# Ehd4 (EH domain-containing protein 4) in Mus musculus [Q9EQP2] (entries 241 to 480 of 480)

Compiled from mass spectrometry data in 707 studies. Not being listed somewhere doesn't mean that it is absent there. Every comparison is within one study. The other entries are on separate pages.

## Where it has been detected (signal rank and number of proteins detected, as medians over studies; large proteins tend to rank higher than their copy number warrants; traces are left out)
  preCFU-E bone marrow progenitors [rank 1800 of 4400 (1 study)]
  brainstem [rank 1900 of 5000 (2 studies, 1700 to 2100)]
  RIL-175 cells [rank 1200 of 1900 (1 study)]
  neuroblastoma tumor [rank 2500 of 8200 (2 studies, 2100 to 2900)]
  anterior presomitic mesoderm [rank 2400 of 7500 (1 study)]
  C2C12 myoblasts [rank 1100 of 1700 (1 study)]
  bone marrow neutrophils [rank 1800 of 4000 (3 studies, 260 to 1900)]
  frontal cortex [rank 2000 of 5400 (2 studies, 1800 to 2300)]
  cortical thymic epithelial cells [rank 1500 of 2900 (1 study)]
  CGR8 cells [rank 2200 of 6000 (1 study)]
  prefrontal cortex [rank 2100 of 5600 (4 studies, 1300 to 3200)]
  pelvis [rank 2200 of 6100 (1 study)]
  brain [rank 2200 of 5800 (31 studies, middle half 1900 to 2500)]
  T-cell blasts [rank 1800 of 4100 (1 study)]
  saliva [rank 1500 of 2700 (1 study)]
  fetal liver HSPCs [rank 1800 of 3800 (1 study)]
  hepatocytes [rank 2500 of 7100 (2 studies, 2400 to 2500)]
  liver [rank 2100 of 5300 (54 studies, middle half 1700 to 2800)]
  Paneth cells [rank 2000 of 4600 (1 study)]
  embryonic stem cells [rank 2100 of 5000 (23 studies, middle half 1600 to 2500)]
  retina [rank 2000 of 4800 (7 studies, 1400 to 3200)]
  somites [rank 2600 of 7500 (1 study)]
  activated CD4+ T cells [rank 2000 of 4600 (2 studies, 1700 to 2300)]
  cerebellum [rank 2300 of 6300 (6 studies, 1900 to 3500)]
  reprogrammed hepatocytes [rank 1800 of 3800 (1 study)]
  spermatogonia [rank 2300 of 5900 (2 studies, 1700 to 3000)]
  rectus femoris muscle [rank 1600 of 2700 (1 study)]
  Paneth cells (Mus musculus with Salmonella enterica) [rank 2100 of 4600 (1 study)]
  pluripotent stem cells [rank 2600 of 7000 (1 study)]
  cerebral microvessels [rank 1500 of 2300 (1 study)]
  NSC-34 cells [rank 2500 of 6300 (1 study)]
  NCU10K cells [rank 1900 of 3600 (1 study)]
  MIN6 cells [rank 2900 of 8300 (1 study)]
  lymph node fibroblastic reticular cells [rank 1700 of 2800 (1 study)]
  testis [rank 2400 of 5500 (8 studies, middle half 2000 to 3000)]
  mammary tumor cells [rank 1700 of 2800 (2 studies)]
  dentate gyrus granule cell layer [rank 2000 of 3700 (1 study)]
  3T3-L1 adipocytes [rank 1800 of 3000 (1 study)]
  CD4+ T cells [rank 2800 of 7100 (7 studies, 480 to 3300)]
  Y1 cells [rank 1900 of 3400 (1 study)]
  MutuDC cells [rank 2700 of 6400 (1 study)]
  tenocytes [rank 2700 of 6200 (1 study)]
  ventral tegmental area [rank 2000 of 3200 (1 study)]
  hippocampus [rank 2500 of 5200 (25 studies, middle half 1800 to 2900)]
  Pfa1 embryonic fibroblasts [rank 1900 of 2800 (1 study)]
  sperm [rank 2400 of 4600 (2 studies, 2200 to 2500)]
  cerebral cortex [rank 2900 of 6600 (9 studies, middle half 2100 to 3200)]
  activated splenocytes [rank 2500 of 5000 (1 study)]
  spinal cord [rank 2100 of 3500 (3 studies, 2100 to 2200)]
  skin fibroblasts [rank 2700 of 5400 (1 study)]
  dentate gyrus [rank 2500 of 4700 (1 study)]
  T cells [rank 3000 of 6800 (2 studies, 2500 to 3500)]
  corpus callosum [rank 2700 of 5100 (2 studies, 2600 to 2700)]
  Pfa1 cells [rank 2400 of 4100 (1 study)]
  embryo head [rank 3300 of 7400 (1 study)]
  intestinal organoids [rank 2800 of 5300 (2 studies, 2700 to 2900)]
  neural stem cells [rank 3000 of 6000 (2 studies, 1900 to 4000)]
  E0771 cells [rank 3200 of 6000 (1 study)]
  round spermatids [rank 3400 of 6100 (2 studies, 2500 to 4300)]
  pancreatic epithelial cells [rank 3200 of 5400 (1 study)]
  marginal zone B cells [rank 3200 of 4900 (1 study)]
  splenic marginal zone B cells [rank 3200 of 4900 (1 study)]
  neocortex [rank 3300 of 5100 (1 study)]
  mammary xenograft tumor (Homo sapiens with Mus musculus) [rank 4800 of 8100 (1 study)]
  primary neurons [rank 5200 of 9200 (1 study)]

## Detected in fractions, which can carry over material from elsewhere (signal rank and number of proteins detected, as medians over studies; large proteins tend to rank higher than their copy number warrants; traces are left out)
  dermal microvascular endothelial cells, extracellular vesicles [rank 35 of 3300 (1 study)]
  lung, nuclear extract [rank 100 of 7400 (1 study)]
  lung, soluble fraction [rank 66 of 1900 (1 study)]
  HCA1 hepatocellular carcinoma cells, extracellular vesicles [rank 36 of 560 (1 study)]
  4T1 cells, small extracellular vesicles [rank 88 of 3300 (2 studies, 52 to 120)]
  lung, integral membranes [rank 90 of 2200 (1 study)]
  lung, insoluble fraction [rank 91 of 2000 (1 study)]
  cytotoxic T cells, extracellular vesicles [rank 97 of 1500 (1 study)]
  brain endothelial cells, extracellular vesicles [rank 190 of 4900 (1 study)]
  T-cell blasts, T-cell immunological synaptosomes [rank 160 of 3300 (1 study)]
  4T1 cells, microvesicles [rank 72 of 460 (1 study)]
  4T1 cells, big extracellular vesicles [rank 91 of 620 (1 study)]
  T-cell blasts, exosomes [rank 210 of 3100 (1 study)]
  heart left ventricle, soluble fraction [rank 250 of 3800 (1 study)]
  brain microvessels, microvascular fragments [rank 400 of 9100 (1 study)]
  MH-S cells, extracellular vesicles [rank 290 of 4300 (1 study)]
  4T1 cells, extracellular vesicles [rank 160 of 1100 (1 study)]
  blood plasma, extracellular vesicles [rank 190 of 1500 (1 study)]
  RAW264.7 cells, exosomes [rank 140 of 790 (1 study)]
  blood serum, extracellular vesicles (Mus musculus with Leishmania infantum) [rank 85 of 280 (1 study)]
  C2C12 cells, cytoplasm [rank 430 of 6900 (1 study)]
  RAW264.7 cells, phagosomes [rank 270 of 2800 (1 study)]
  heart, integral membranes [rank 180 of 1100 (1 study)]
  bone marrow-derived macrophages, phagosomes [rank 250 of 2100 (1 study)]
  heart, decellularized extracellular matrix [rank 290 of 2600 (1 study)]
  C2C12 cells, extracellular vesicles [rank 130 of 540 (1 study)]
  heart, mitochondria [rank 260 of 2000 (3 studies, 220 to 560)]
  spleen, integral membranes [rank 280 of 2200 (1 study)]
  urinary bladder, integral membranes [rank 270 of 1800 (1 study)]
  bone marrow, membranes [rank 630 of 8500 (1 study)]
  small intestinal epithelial cells, cytosol [rank 490 of 4900 (1 study)]
  heart, membranes [rank 450 of 3800 (2 studies, 210 to 690)]
  brain endothelial cells, culture medium [rank 340 of 2000 (1 study)]
  C2C12 myotubes, culture medium [rank 270 of 1200 (1 study)]
  TKE2 cells, extracellular vesicles [rank 270 of 1200 (1 study)]
  kidney, nuclear extract [rank 680 of 7200 (1 study)]
  J774 macrophages, light membranes [rank 460 of 3100 (1 study)]
  bone marrow, cytoplasm [rank 710 of 7300 (1 study)]
  lung, extracellular vesicles [rank 450 of 2600 (1 study)]
  gonadal white adipocytes, culture medium [rank 740 of 6900 (1 study)]
  striatum, synaptosomes [rank 810 of 7800 (1 study)]
  macrophages, ribosomes [rank 360 of 1400 (1 study)]
  cultured cancer cell lines, extracellular vesicles [rank 360 of 1400 (1 study)]
  small intestinal epithelial cells, membranes [rank 820 of 6400 (1 study)]
  brain and spinal cord, myelin [rank 690 of 4400 (1 study)]
  bone marrow-derived dendritic cells, phagosomes [rank 510 of 2300 (1 study)]
  iKras PDAC cells, OOPS organic phase [rank 570 of 2800 (1 study)]
  brain, myelin [rank 430 of 1600 (1 study)]
  primary myoblasts, cytoplasm [rank 690 of 3800 (1 study)]
  skeletal muscle, soluble fraction [rank 650 of 3100 (1 study)]
  kidney, extracted fraction [rank 610 of 2300 (1 study)]
  gastrocnemius muscle, soluble fraction [rank 880 of 4300 (1 study)]
  E0771 LM2 cells, plasma membrane [rank 840 of 3300 (1 study)]
  mesothelial cells, cytosol [rank 1100 of 4200 (1 study)]
  brown adipose tissue, mitochondria [rank 1100 of 4300 (1 study)]
  C2C12 cells, nucleus [rank 1600 of 5800 (1 study)]
  mesothelial cells, membranes [rank 1700 of 6000 (1 study)]
  cerebral cortex, synaptoneurosomes [rank 2000 of 8600 (1 study)]

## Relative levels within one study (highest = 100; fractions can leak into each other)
  left atrium 100, right atrium 78, right ventricle 39, left ventricle 37
  glomerular endothelial cells 100, mesangial cells 72, podocytes 36
  kidney 100, brain 25, liver 19
  intestinal smooth muscle 100, intestinal villus 81, intestinal crypt (Paneth cell-enriched) 23
  lung 100, spleen 21, thymus 11
  cultured microglia 100, BV-2 cells 41, microglia 35
  kidney 100, brain 26, liver 24
  lung 100, stomach 18, heart 18, subcutaneous white adipose tissue 14, down to liver 3
  sciatic nerve 100, dorsal root ganglion 62, paw skin 42, dorsal spinal cord 16
  fractions of 4T1 cells: small extracellular vesicles 100, large extracellular vesicles 23, motile vesicles 13, blebbisomes 11, down to 2800 g pellet 9

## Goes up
  TLR9 ligand added vs none, in wild-type B cells stimulated with anti-IgM and anti-CD40 [splenic CD23+ B cells from mice, purified and stimulated in vitro]: 1.5-fold (n=4)
  TLR9 ligand added vs none, in Rock1 knockout B cells stimulated with anti-IgM and anti-CD40 [splenic CD23+ B cells from mice, purified and stimulated in vitro]: 1.5-fold (n=4)
  4 weeks vs 1 week of age [brain of C57BL/6J mice]: 1.7-fold (n=9)
  germline Ucp1 knockout vs wild type [brown adipose tissue of adult mice]: 1.4-fold (n=8)
  high-fat diet vs normal chow diet [interscapular brown adipose tissue of mice]: 1.5-fold (n=4)
  Ant2 knockout vs wild type [CD8 T cells from spleen of mice]: quantified only in Ant2 knockout (n=5)
  CD3/CD28 stimulation for 48 h vs not stimulated, Foxk1 knockout [CD8+ T cells from wild-type mice]: 2.3-fold (n=4)
  C. rodentium-attached vs non-attached cells, wild-type infection at 6 dpi [EpCAM+ colonic epithelial cells sorted from distal colon of C57BL/6 mice]: 1.5-fold (n=3)
  C. rodentium-attached vs non-attached cells, CRM12 infection at 6 dpi [EpCAM+ colonic epithelial cells sorted from distal colon of C57BL/6 mice]: 1.3-fold (n=3)
  lysolecithin lesion at 7 dpi vs no injection [corpus callosum of mice]: 1.9-fold (n=4)
  lysolecithin lesion at 14 dpi vs no injection [corpus callosum of mice]: 2.3-fold (n=5)
  8 weeks high-fat diet vs 8 weeks regular chow [epididymal visceral white adipose tissue of mice]: 1.8-fold (n=5)
  4 weeks high-fat diet then 4 weeks chow vs 8 weeks regular chow [epididymal visceral white adipose tissue of mice]: 1.6-fold (n=5)
  cardiac-specific Cox10 knockout vs wild type [heart of young mice]: 1.5-fold (n=5)
  AAV wild-type Rbm20 vs PBS, in wild-type mice [hearts of mice]: 1.6-fold (n=4)
  Rbm20-R636Q homozygous (DCM) vs wild type, both given PBS [hearts of mice]: 1.7-fold (n=4)
  Taz knockout vs wild type, both on regular chow [heart of mice fed regular chow or nicotinamide riboside chow]: 1.9-fold (n=6)
  Rbm20 P635L knock-in vs wild type [NP-40 soluble fraction of left ventricles of 14-17 week old mice]: 1.3-fold (n=6)
  Rbm20 R636Q knock-in vs wild type [NP-40 soluble fraction of left ventricles of 14-17 week old mice]: 1.5-fold (n=6)
  4 weeks vs 1 week of age [kidney of C57BL/6J mice]: 2.4-fold (n=10)
  AML1-ETO-driven vs MLL-AF9-driven leukemia [leukemia stem cell-enriched GFP+Kit+ bone marrow cells from mice transplanted with LSK cells transduced with an oncogene]: 2.2-fold (n=4)
  hepatocyte-specific HyD-LIR-Venus expression (Alb-Cre) vs HyD-LIR flox/flox control without Cre [livers of 5-week-old HyD-LIR flox/flox mice]: 2.1-fold
  CCl4 vs olive oil control [liver of male C57BL/6 mice]: 1.6-fold (n=3)
  HPRT1 DsiRNA lipid nanoparticles vs no lipid nanoparticles, wild type [liver of mice]: 2.4-fold (n=3)
  hepatocyte Tsc1 knockout with RagA GTP vs wild type [livers of adult female mice after 24 h fasting]: 1.6-fold (n=4)
  advanced NASH (fibrotic) vs normal [liver of mice]: 1.8-fold (n=8)
  hepatocyte-specific Atg7 knockout vs control [cytoplasmic fraction of livers from 3-month-old C57BL/6 mice]: 3.3-fold
  hepatocyte Atg7 knockout with p62 S351A vs control [cytoplasmic fraction of livers from 3-month-old C57BL/6 mice]: 2-fold
  C26 tumour-bearing cachexia vs PBS control, both vehicle-treated [liver of adult male CD2F1 mice]: 1.6-fold (n=4)
  fast food-mimicking diet vs low-fat diet, both at 22 °C for 24 weeks [liver of adult male mice]: 1.6-fold (n=6)
  day 21 vs day 7 of osteogenic differentiation [matrix vesicles isolated from extracellular matrix of MC3T3-E1 mouse osteoblast cultures]: 1.7-fold (n=3)
  osmotic stress (sucrose 450 mosm/L, 24 h) vs control medium, both mock transfected [mouse embryonic fibroblast (MEF) cells]: 1.7-fold (n=5)
  osmotic stress (sucrose 450 mosm/L, 24 h) vs control medium, both Bpgm knockdown [mouse embryonic fibroblast (MEF) cells]: 1.6-fold (n=5)
  CpG vs mock [MutuDC dendritic cell line from mouse]: 1.7-fold (n=3)
  postnatal day 5 vs day 2 [oocytes isolated from mouse ovaries]: 2.3-fold (n=6)
  IFN-γ activation vs resting [phagosomes isolated from RAW264.7 mouse macrophages]: 2.6-fold (n=3)
  4 weeks vs 1 week of age [spleen of C57BL/6J mice]: 1.6-fold (n=10)
  human aromatase overexpression (AROM+) vs wild type [testis of 11-month-old male mice]: 5.6-fold (n=3)
  NHWD870 (4 mg/kg, 3 weeks) vs untreated [testis of six-week-old male C57 mice]: 1.3-fold (n=3)

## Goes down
  trametinib plus nintedanib (3 days) vs untreated [secreted proteins in concentrated culture supernatant of mouse 9091 pancreatic cancer cells]: 1.7-fold (n=3)
  LPS + IL-4 stimulation vs naive [primary B cells from mouse lymph nodes, activated in culture]: 1.7-fold (n=3)
  anti-CD40 + IL-4 (40 h) vs naive [B cells purified from lymph nodes of adult C57BL/6 mice]: 2.2-fold (n=3)
  anti-IgM + anti-CD40 (40 h) vs naive [B cells purified from lymph nodes of adult C57BL/6 mice]: 1.6-fold (n=3)
  anti-IgM + anti-CD40 + IL-4 (40 h) vs naive [B cells purified from lymph nodes of adult C57BL/6 mice]: 1.7-fold (n=3)
  anti-IgM + IL-4 (40 h) vs naive [B cells purified from lymph nodes of adult C57BL/6 mice]: 1.7-fold (n=3)
  mTOR inhibitor (5 days) vs normal E4.5 [single pre-implantation mouse embryos]: 1.6-fold (n=4)
  methyl beta-cyclodextrin (24 h) vs vehicle [membrane fraction of bone marrow cells from INR leukemic mice cultured ex vivo]: 1.5-fold (n=3)
  leukemia with heterozygous mutant IL7R vs control pro/pre-B cells [sorted CD45-intermediate B220-intermediate IgM-negative pro- and pre-B cell precursors from bone marrow of mice]: 3.2-fold (n=3)
  leukemia with homozygous mutant IL7R vs control pro/pre-B cells [sorted CD45-intermediate B220-intermediate IgM-negative pro- and pre-B cell precursors from bone marrow of mice]: 3.3-fold (n=3)
  Zbed6 knockout vs wild type [C2C12 mouse myoblast cells]: 1.5-fold
  sorafenib vs DMSO [C2C12 mouse myotubes]: 2.1-fold (n=3)
  DSS colitis day 10 vs healthy [decellularized extracellular matrix of colon from mice]: 2.8-fold (n=5)
  DSS colitis day 38 vs healthy [decellularized extracellular matrix of colon from mice]: 2.2-fold (n=5)
  DSS colitis day 80 vs healthy [decellularized extracellular matrix of colon from mice]: 2-fold (n=5)
  96 h vs 0 h [mouse embryonic stem cell-derived gastruloids]: 1.9-fold (n=3)
  120 h vs 0 h [mouse embryonic stem cell-derived gastruloids]: 1.9-fold (n=3)
  NPLC0393 vs no NPLC0393, both with CCl4 [liver of male C57BL/6 mice]: 1.4-fold (n=3)
  bleomycin-induced fibrosis at day 28 vs healthy day 0 [lung tissue of mice]: 1.8-fold (n=4)
  bleomycin vs saline, in Vcan heterozygous mice [lung tissue of mice]: 3.1-fold (n=3)
  bleomycin (21 days) vs PBS, in wild type [lung of adult C57BL/6J mice]: 1.7-fold (n=3)
  lorlatinib vs DMSO [mouse lung tumor-derived cells expressing Eml4-Alk variant 3]: 1.7-fold (n=4)
  tirapazamine-resistant subline (kept in 5 µM tirapazamine) vs parental line [mouse MH22a hepatoma cells]: 1.3-fold (n=3)
  APP NL-G-F knock-in vs wild type, 12 months old [CD11b-positive microglia isolated from cerebrum of mice]: 1.5-fold (n=3)
  4F mini-oocytes (day 21) vs in vivo fully grown oocytes [oocyte-like cells (mini-oocytes) induced in culture from mouse embryonic stem cells vs fully grown oocytes collected from ovaries of mice]: 1.9-fold (n=3)
  8F mini-oocytes (day 21) vs in vivo fully grown oocytes [oocyte-like cells (mini-oocytes) induced in culture from mouse embryonic stem cells vs fully grown oocytes collected from ovaries of mice]: 1.5-fold (n=3)
  monocytic MDSC vs TAM [purified monocytic myeloid-derived suppressor cells differentiated ex vivo from bone marrow of C57BL/6 mice vs ex vivo differentiated bone marrow-derived myeloid cells of C57BL/6 mice cultured in B16F0-MCSF conditioned medium]: 3-fold (n=3)
  valinomycin vs vehicle [mouse NIH-3T3 fibroblasts]: 3.1-fold (n=3)
  cycloheximide vs control [mouse NIH/3T3 fibroblasts]: 1.5-fold (n=4)
  beta-cell Atg7 knockout vs littermate control [islets of Langerhans from young adult mice]: 1.4-fold (n=3)
  24 h 2D culture of primary hepatocytes vs whole liver [primary hepatocytes isolated from liver of adult male C57BL/6NTac mice and 2D-cultured vs liver of adult male C57BL/6NTac mice]: 3.3-fold (n=8)

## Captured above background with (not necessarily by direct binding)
  HA ribosome pull-down vs control without HA, after transverse aortic constriction [TRAP eluates from hearts of RiboTag mice]: 2.2-fold (n=4)
  3XFLAG-TAZ pull-down vs 3XFLAG-Ruby pull-down [anti-FLAG pull-downs from conditionally immortalized mouse podocytes (hsMPs) expressing 3XFLAG-tagged protein]: quantified only in TAZ bait (n=5)
  neurofascin-155-TurboID proximity labelling vs no-TurboID control [streptavidin pull-downs from sternocleidomastoid muscle of biotin-injected mice]: quantified only in Nfasc-TurboID (n=2)
  Anxa1-Cre APEX2 pull-down vs Cre-negative control, Lrrk2 G2019S vehicle [streptavidin pull-downs of APEX2-biotinylated proteins from the striatum of adult mice with Anxa1-Cre-targeted dopamine axons]: quantified only in G2019S vehicle (n=3)

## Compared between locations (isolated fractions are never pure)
  big EVs vs small EVs [Mus musculus 4T1 cells]: 1.8-fold lower (n=3)
  MoVes vs small EVs [extracellular vesicles from mouse 4T1 breast cancer cells]: 6.7-fold lower (n=3)
  MoVes vs large EVs [extracellular vesicles from mouse 4T1 breast cancer cells]: 1.9-fold lower (n=3)
  brain capillary fraction vs whole brain lysate [Mus musculus]: 2-fold higher (n=4)
  isolated brain endothelial cells vs full brain tissue [Mus musculus]: 5.7-fold higher (n=4)
  GFP-positive interneurons vs GFP-negative cells, both from sham mice [Mus musculus]: 20-fold lower (n=6)
  GFP-positive interneurons vs GFP-negative cells, both sham [Mus musculus]: quantified only in GFP- sham (n=6)
  dorsal spinal cord vs dorsal root ganglia [Mus musculus]: 3.9-fold lower (n=6)
  heart vs skeletal muscle [Mus musculus]: 2.1-fold higher (n=4)
  crypt region (Paneth cell-enriched) vs villi [laser-capture microdissected regions of mouse small intestine]: 3.6-fold lower (n=3)
  crypt region (Paneth cell-enriched) vs smooth muscle [laser-capture microdissected regions of mouse small intestine]: 4.1-fold lower (n=3)
  kidney vs brain [Mus musculus]: 4-fold higher (n=2)
  kidney vs brain [Mus musculus]: 3.7-fold higher (n=2)
  kidney vs liver, ZT4 [Mus musculus nuclear extract]: 6.6-fold higher (n=3)
  kidney vs liver, ZT7 [Mus musculus nuclear extract]: 6.8-fold higher (n=3)
  kidney vs liver, ZT10 [Mus musculus nuclear extract]: 6.1-fold higher (n=3)
  left atrium vs left ventricle [heart tissue of mice]: 2.6-fold higher (n=3)
  lung vs liver [Mus musculus membranes]: 410-fold higher (n=3)
  lung vs liver, ZT7 [Mus musculus nuclear extract]: 48-fold higher (n=3)
  lung vs liver, ZT10 [Mus musculus nuclear extract]: 48-fold higher (n=3)
  nucleus vs whole cell input [mouse neural stem cells]: 1.5-fold lower (n=4)
  nucleus vs cytosol [mouse neural stem cells]: 1.6-fold lower (n=4)
  podocytes vs endothelial cells [Mus musculus]: 2.8-fold lower (n=5)
  preCFU-E vs preMegE, both wild type [Mus musculus]: 1.5-fold lower (n=3)
  right atrium vs right ventricle [heart tissue of mice]: 2-fold higher (n=3)
  TIS vs parental cell lysate [Mus musculus T-cell blasts]: 63-fold higher (n=3)
  exosomes vs parental cell lysate [Mus musculus T-cell blasts]: 57-fold higher (n=3)
  TIS vs parental cell lysate [Mus musculus T-cell blasts]: 15-fold higher (n=3)
  exosomes vs parental cell lysate [Mus musculus T-cell blasts]: 55-fold higher (n=3)
  CD8+ vs CD4+ T-cell blast lysate [Mus musculus T-cell blasts]: 2-fold higher (n=3)
  thymus vs spleen [Mus musculus]: 2.2-fold lower (n=3)

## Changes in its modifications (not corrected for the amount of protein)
  S15 phosphorylation (Q9EQP2): Fgfr2 lacking exon 18 fused to Bicc1 vs full-length Fgfr2 fused to Bicc1 [mouse NMuMG mammary epithelial cells stably expressing the indicated construct]: 1.9-fold lower (n=3)
  Y518 phosphotyrosine (Q9EQP2): Fgfr2 lacking exon 18 vs full-length Fgfr2 [mouse NMuMG mammary epithelial cells stably expressing the indicated construct]: 2.4-fold higher (n=3)